# ABCF3, ATP-binding cassette sub-family F member 3 in Homo sapiens [Q9NUQ8] (entries 1 to 237 of 711)

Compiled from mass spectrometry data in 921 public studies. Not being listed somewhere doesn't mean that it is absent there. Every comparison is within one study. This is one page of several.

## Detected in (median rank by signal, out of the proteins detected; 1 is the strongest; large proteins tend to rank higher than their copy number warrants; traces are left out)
* blastocyst | rank 110 of 5800 (1 study)
* low-grade serous ovarian cancer cells | rank 640 of 3400 (1 study)
* MCF7 and T47D cells | rank 960 of 7400 (1 study)
* 1321N1 cells | rank 1300 of 11000 (1 study)
* SK-MEL-28 cells | rank 1300 of 11000 (1 study)
* cervical squamous cell carcinoma cells | rank 1000 of 6300 (1 study)
* SW1463 cells | rank 1300 of 8600 (1 study)
* BJ-5ta cells | rank 1100 of 6400 (1 study)
* JJN-3 cells | rank 1300 of 8400 (1 study)
* CHME3 cells | rank 860 of 3800 (1 study)
* foreskin fibroblasts | rank 1200 of 7200 (1 study)
* KMS-34 cells | rank 1000 of 4700 (1 study)
* NCI-H660 cells | rank 1400 of 9500 (1 study)
* GSC456 glioblastoma stem cells | rank 1300 of 7000 (1 study)
* monocyte-derived mature dendritic cells (Homo sapiens with Human alphaherpesvirus 1) | rank 960 of 3900 (1 study)
* MRC-5 cells (Homo sapiens with Simian adenovirus Y25 with Severe acute respiratory syndrome coronavirus 2) | rank 1200 of 5900 (1 study)
* mature monocyte-derived dendritic cells | rank 950 of 3800 (1 study)
* pleura | rank 1200 of 5500 (1 study)
* GP2d cells | rank 1200 of 6200 (1 study)
* T47D cells | rank 1000 of 4300 (8 studies, middle half 790 to 1600)
* BT-549 cells | rank 1300 of 7000 (3 studies, 1300 to 1500)
* mature monocyte-derived dendritic cells (Homo sapiens with human herpesvirus 1) | rank 970 of 3800 (1 study)
* MCF7-TR cells | rank 920 of 3100 (1 study)
* kidney tubular epithelial cells | rank 1600 of 9200 (1 study)
* luminal progenitor cells | rank 1300 of 5800 (1 study)
* adrenal gland | rank 1400 of 6900 (2 studies, 740 to 2100)
* monocyte-derived mature dendritic cells | rank 1100 of 3900 (1 study)
* pluripotent stem cells | rank 1300 of 5600 (1 study)
* cultured cancer cells | rank 1600 of 8300 (1 study)
* GAMG cells | rank 1400 of 7000 (2 studies, 1400 to 1500)
* OCI-Ly1 cells | rank 1600 of 7900 (1 study)
* MRC-5 cells | rank 1300 of 5900 (1 study)
* KYSE-270 cells | rank 1600 of 8300 (1 study)
* PC-3 cells | rank 1400 of 5800 (10 studies, middle half 1300 to 1600)
* NCI-H929 cells | rank 1700 of 8500 (1 study)
* SCC13 cells | rank 1200 of 4400 (1 study)
* NALM-6 cells | rank 1600 of 8100 (1 study)
* Hs 578T cells | rank 1400 of 5600 (2 studies, 620 to 2100)
* HL-60 cells | rank 1300 of 5300 (5 studies, 1000 to 2300)
* embryoid bodies | rank 1600 of 7200 (1 study)
* H441 cells | rank 1600 of 7700 (2 studies, 1500 to 1800)
* IMR-90 cells | rank 1600 of 7500 (1 study)
* LS180 cells | rank 1900 of 11000 (1 study)
* LM2 cells | rank 1600 of 7400 (1 study)
* NCI-H1975 cells | rank 1400 of 5500 (2 studies, 1300 to 1500)
* LNCaP cells | rank 1500 of 6100 (6 studies, 720 to 2700)
* ovarian clear cell carcinoma cells | rank 1500 of 6100 (1 study)
* fibroblasts (Homo sapiens with Murine respirovirus) | rank 1600 of 7300 (1 study)
* U-87 MG cells | rank 1600 of 7400 (3 studies, 1400 to 1700)
* HFFF-TERT fibroblasts | rank 1600 of 6900 (2 studies, 1500 to 1700)
* T24 cells | rank 1700 of 7700 (2 studies, 1200 to 2200)
* TEX cells | rank 1600 of 6800 (1 study)
* HCCLM3 cells | rank 1500 of 5800 (1 study)
* Huh7 cells (Homo sapiens with SARS coronavirus) | rank 1600 of 6500 (1 study)
* HFFF-TERT fibroblasts (Homo sapiens with Vaccinia virus) | rank 1600 of 6900 (2 studies, 1500 to 1700)
* 1BR3-hTERT cells | rank 1700 of 7400 (1 study)
* KM12 cells | rank 1500 of 5500 (2 studies, 1200 to 1700)
* trophectoderm-like cells | rank 1800 of 8600 (1 study)
* mature monocyte-derived dendritic cells (Homo sapiens with human herpesvirus 2) | rank 1200 of 3800 (1 study)
* KM12C cells | rank 1600 of 6800 (1 study)
* SCaBER cells | rank 1500 of 5400 (1 study)
* NT2 cells | rank 1600 of 6100 (2 studies, 910 to 2200)
* RC-K8 cells | rank 1800 of 7800 (1 study)
* NCI-H1568 cells | rank 1700 of 7200 (1 study)
* hTERT RPE-1 cells | rank 1700 of 7100 (3 studies, 890 to 2200)
* UM-UC-3 cells | rank 1300 of 4100 (2 studies, 1100 to 1500)
* SaOS-2 cells | rank 1500 of 5400 (2 studies)
* U251 cells | rank 1500 of 5400 (3 studies, 990 to 2900)
* TIG-3 cells | rank 1700 of 6700 (1 study)
* NT2-D1 cells | rank 1400 of 4800 (1 study)
* KM12L4a cells | rank 1500 of 5600 (1 study)
* KBM-7 cells | rank 1800 of 7500 (1 study)
* RPMI-8226 cells | rank 1600 of 6200 (2 studies, 1500 to 1700)
* K029A cells | rank 1700 of 6600 (1 study)
* BLM cells | rank 1800 of 7700 (1 study)
* liver sinusoidal endothelial cells | rank 1700 of 6800 (1 study)
* dermal microvascular endothelial cells | rank 1700 of 6700 (2 studies, 1300 to 2100)
* monocyte-derived mature dendritic cells (Homo sapiens with Human alphaherpesvirus 2) | rank 1300 of 3900 (1 study)
* glioma stem cells | rank 1800 of 7000 (3 studies, 1600 to 2800)
* induced neurons | rank 1700 of 6700 (4 studies, 1700 to 2700)
* Kasumi-1 cells | rank 1400 of 4200 (3 studies, 1100 to 2200)
* KM12SM cells | rank 1700 of 6700 (1 study)
* HK-2 cells (Homo sapiens with Severe acute respiratory syndrome coronavirus 2) | rank 1400 of 4300 (1 study)
* induced pluripotent stem cells | rank 1900 of 7700 (14 studies, middle half 1500 to 2600)
* retinal pigment epithelium | rank 1800 of 7100 (1 study)
* Huh7 cells (Homo sapiens with MERS coronavirus) | rank 1800 of 6900 (1 study)
* A549 cells (Homo sapiens with Simian adenovirus Y25 with Severe acute respiratory syndrome coronavirus 2) | rank 1700 of 6400 (1 study)
* H1299 cells | rank 1900 of 7300 (3 studies, 1300 to 2000)
* BT-20 cells | rank 1700 of 6000 (2 studies, 1400 to 2000)
* epidermis of skin equivalent | rank 1300 of 3700 (1 study)
* fibroblasts (Homo sapiens with human cytomegalovirus) | rank 1800 of 6600 (1 study)
* PNT1A cells | rank 1600 of 5300 (1 study)
* SK-MEL-2 cells | rank 1800 of 6600 (1 study)
* NCI-H838 cells | rank 1200 of 3100 (1 study)
* UT-7 cells | rank 1700 of 5900 (1 study)
* MelJuSo cells | rank 1800 of 6700 (1 study)
* PSN1 cells | rank 2100 of 8900 (1 study)
* organotypic epidermis | rank 1800 of 6700 (1 study)
* medulloblastoma tumor | rank 2000 of 8300 (1 study)
* ovarian tumor | rank 1900 of 7300 (3 studies, 1500 to 3000)
* MEG-01 cells | rank 1900 of 7300 (2 studies, 1800 to 2000)
* Ishikawa cells | rank 1600 of 5400 (2 studies, 970 to 2300)
* urothelial cells | rank 1900 of 7500 (1 study)
* VCaP cells | rank 1800 of 6300 (2 studies, 1700 to 1900)
* LNCaP AI cells | rank 1900 of 6700 (1 study)
* mesangial cells | rank 1900 of 6800 (1 study)
* hESC-derived organoids | rank 1900 of 7200 (1 study)
* SNU-C5 cells (Homo sapiens with Escherichia coli) | rank 2200 of 9100 (1 study)
* AC16 cells | rank 1800 of 6500 (2 studies, 1700 to 2000)
* Ramos cells | rank 1700 of 5500 (4 studies, 1400 to 2100)
* breast tumor | rank 1600 of 4600 (5 studies, 1300 to 2600)
* K562 cells | rank 1800 of 6000 (22 studies, middle half 1200 to 2400)
* MFM223 and MDA-MB-231 cells | rank 1900 of 6900 (1 study)
* mammary epithelial and breast cancer cell lines | rank 1500 of 4300 (1 study)
* urothelial cells (Homo sapiens with BK polyomavirus) | rank 2000 of 7500 (1 study)
* mesenchymal stem cells | rank 1800 of 6300 (3 studies, 1700 to 2100)
* placenta barrier model | rank 1900 of 7000 (1 study)
* kidney tubulointerstitium | rank 1900 of 6800 (1 study)
* OE33 cells | rank 1600 of 4600 (2 studies)
* Calu-3 cells (Homo sapiens with Severe acute respiratory syndrome coronavirus 2) | rank 2000 of 7400 (4 studies, 1400 to 2300)
* MIA PaCa-2 cells | rank 1800 of 6100 (8 studies, middle half 1600 to 2100)
* cancer-associated fibroblasts | rank 1900 of 6700 (2 studies, 1500 to 2300)
* pancreatic islets | rank 1800 of 5800 (2 studies, 1300 to 2300)
* DAOY cells | rank 1800 of 5900 (2 studies, 1800 to 1900)
* MNT-1 cells | rank 1800 of 5800 (2 studies, 1400 to 2200)
* fibroblasts | rank 1900 of 6800 (5 studies, 1600 to 2700)
* EGI-1 cells | rank 1800 of 5800 (1 study)
* SK-BR-3 cells | rank 1800 of 5600 (3 studies, 1600 to 1900)
* HFFF-TERT fibroblasts (Homo sapiens with Human betaherpesvirus 5) | rank 2000 of 7000 (2 studies, 1800 to 2100)
* KG-1 cells | rank 1800 of 6000 (1 study)
* HT-29 cells | rank 2100 of 7500 (5 studies, 1600 to 2500)
* DU145 cells | rank 1900 of 6200 (2 studies, 1400 to 2300)
* COR-L24 cells | rank 2200 of 8500 (1 study)
* tumor | rank 1900 of 6200 (1 study)
* dermal fibroblasts | rank 1800 of 5800 (5 studies, 860 to 2900)
* SNU-C5 cells | rank 2100 of 8000 (1 study)
* RERF-LC-KJ cells | rank 1400 of 3300 (1 study)
* Panc-1 cells | rank 1900 of 6200 (6 studies, 1300 to 2900)
* WM239A cells | rank 2100 of 7200 (1 study)
* nasal mucosa | rank 1500 of 4000 (1 study)
* BT-474 cells | rank 1900 of 5800 (4 studies, 840 to 2200)
* glioblastoma cells | rank 2100 of 7200 (3 studies, 1700 to 2700)
* lentoid bodies | rank 2300 of 8700 (1 study)
* OV81.2 cells | rank 2100 of 7200 (1 study)
* HCT116 cells | rank 1800 of 5400 (31 studies, middle half 1300 to 2200)
* U2OS cells | rank 1900 of 5900 (16 studies, middle half 1700 to 2200)
* LS1034 cells | rank 2200 of 7900 (1 study)
* CaOV3 cells | rank 1800 of 5000 (1 study)
* SK-MEL-147 cells | rank 2200 of 8000 (1 study)
* SD-1 cells | rank 1900 of 5700 (1 study)
* bone marrow mesenchymal stem cells | rank 1800 of 5500 (2 studies, 1600 to 2100)
* SNU-387 cells | rank 2000 of 6300 (2 studies, 1400 to 2600)
* osteosarcoma cells | rank 2100 of 7100 (1 study)
* OECM-1 cells | rank 2000 of 6700 (1 study)
* epithelial cells | rank 1300 of 2900 (1 study)
* TT cells | rank 2300 of 8100 (1 study)
* MM6 cells | rank 1900 of 5900 (1 study)
* skin | rank 1800 of 5000 (4 studies, 1300 to 2500)
* prostate cancer cells | rank 2100 of 7100 (3 studies, 1200 to 4300)
* heart left ventricle | rank 2100 of 6800 (2 studies, 1500 to 2700)
* iPSC-derived astrocytes (Homo sapiens with JC polyomavirus) | rank 2200 of 7600 (1 study)
* exocrine pancreas parenchyma | rank 1900 of 5900 (1 study)
* neuroblastoma cells | rank 1600 of 3800 (1 study)
* Huh7 cells | rank 2200 of 7300 (10 studies, middle half 2000 to 3000)
* brain microvascular endothelial cells | rank 1800 of 4900 (5 studies, 1300 to 3600)
* A549-hACE2 cells (Homo sapiens with Severe acute respiratory syndrome coronavirus 2) | rank 2100 of 6700 (1 study)
* glioblastoma stem cells | rank 1500 of 3400 (1 study)
* 22Rv1 cells | rank 2000 of 6000 (5 studies, 1100 to 2400)
* UPMM3 cells | rank 1500 of 3200 (1 study)
* pancreatic duct-like organoids | rank 1800 of 5200 (2 studies, 1500 to 2100)
* OVCAR-8 cells | rank 2000 of 6300 (2 studies, 1100 to 3000)
* A549-hACE2 cells | rank 2100 of 6700 (1 study)
* HMy2.C1R cells | rank 2300 of 7700 (1 study)
* RKO cells | rank 1900 of 5200 (9 studies, middle half 1700 to 2000)
* NIH:OVCAR-3 cells | rank 1800 of 4900 (1 study)
* patient-derived glioblastoma cells | rank 1600 of 4100 (1 study)
* HCT-15 cells | rank 1900 of 5400 (1 study)
* skeletal muscle fibers | rank 1400 of 2800 (2 studies, 1100 to 1700)
* HPAF-II cells | rank 1800 of 4900 (1 study)
* MCF-7 cells | rank 1900 of 5200 (26 studies, middle half 1600 to 2200)
* jejunal enterocytes | rank 2000 of 6200 (1 study)
* iPSC-derived neural cells | rank 2400 of 8300 (1 study)
* HaCaT cells | rank 2000 of 5800 (5 studies, 1700 to 2400)
* Mast97 cells | rank 2500 of 8700 (1 study)
* SW1990 cells | rank 2200 of 7000 (1 study)
* PL-21 cells | rank 2000 of 5700 (1 study)
* pericytes | rank 2100 of 6500 (1 study)
* OCI-AML5 cells | rank 2000 of 5900 (1 study)
* Ewing sarcoma xenograft tumors (Homo sapiens with Mus musculus) | rank 2000 of 5600 (1 study)
* T-ALL cells | rank 2300 of 7500 (1 study)
* exocrine pancreas | rank 2000 of 5800 (2 studies, 1900 to 2100)
* KG-1a cells | rank 2000 of 6000 (1 study)
* Ewing sarcoma cells | rank 2300 of 7300 (1 study)
* iPSC-derived astrocytes | rank 2200 of 6900 (3 studies, 2100 to 2700)
* dermal lymphatic endothelial cells | rank 1800 of 4600 (1 study)
* MM.1S cells | rank 2000 of 5600 (8 studies, middle half 1600 to 2000)
* OVCAR-3 cells | rank 2500 of 8700 (2 studies, 1900 to 3100)
* skin organoid epidermis | rank 2200 of 7100 (1 study)
* A-498 cells | rank 2000 of 5300 (2 studies, 1800 to 2100)
* MEL202 R625G-DEG cells | rank 2400 of 7900 (1 study)
* A673 cells | rank 2100 of 5900 (2 studies, 1800 to 2300)
* liver spheroids | rank 2100 of 5900 (1 study)
* OE19 cells | rank 1500 of 3200 (1 study)
* H4 neuroglioma cells | rank 1600 of 3500 (1 study)
* ARPE-19 cells | rank 2200 of 6600 (2 studies, 1700 to 2700)
* embryonic stem cells | rank 2400 of 8100 (4 studies, 1500 to 3100)
* MOLT-4 cells | rank 2000 of 5600 (2 studies, 1800 to 2300)
* OCI-AML2 cells | rank 2000 of 5200 (2 studies, 1900 to 2100)
* NB4 cells | rank 2100 of 6000 (1 study)
* iPSC-derived endothelial cells | rank 2200 of 6700 (1 study)
* MDA-MB-231 cells | rank 1900 of 4900 (30 studies, middle half 1500 to 2200)
* osteoblasts | rank 2300 of 7100 (1 study)
* NCH82 cells | rank 1400 of 2600 (1 study)
* metastatic pancreatic ductal adenocarcinoma tumor | rank 2300 of 7000 (1 study)
* bone marrow stromal stem cells | rank 1700 of 3700 (1 study)
* Huh1 cells | rank 2100 of 5900 (2 studies, 2000 to 2200)
* HUVEC | rank 2200 of 6500 (5 studies, 1700 to 2700)
* BJ fibroblasts | rank 1400 of 2500 (1 study)
* breast | rank 2300 of 6600 (2 studies, 1500 to 3000)
* esophagus | rank 2100 of 5800 (3 studies, 2000 to 2200)
* OVSAHO cells | rank 2000 of 5000 (1 study)
* bone marrow plasma cells | rank 2000 of 4900 (2 studies, 1800 to 2100)
* A375R cells | rank 2100 of 5600 (1 study)
* MO3.13 cells | rank 1600 of 3200 (1 study)
* dental pulp stem cells | rank 1900 of 4400 (1 study)
* limbal epithelial stem cells | rank 1800 of 4100 (1 study)
* midbrain organoids | rank 2200 of 6300 (1 study)
* NCI-H292 cells | rank 2200 of 6000 (1 study)
* EOL-1 cells | rank 2200 of 5900 (1 study)
* testis | rank 2200 of 5700 (1 study)
* renal proximal tubular epithelial cells | rank 2500 of 7500 (1 study)
* HFFF-TERT fibroblasts (Homo sapiens with human cytomegalovirus) | rank 2200 of 5800 (1 study)
* iPSC-derived cardioids | rank 1900 of 4600 (1 study)
* MDA-MB-231-LM2 cells | rank 2100 of 5600 (1 study)
* SW480 cells | rank 2500 of 7400 (6 studies, 890 to 2900)
* bronchial epithelial cells | rank 2100 of 5500 (1 study)
* sperm | rank 2000 of 5000 (5 studies, 760 to 2500)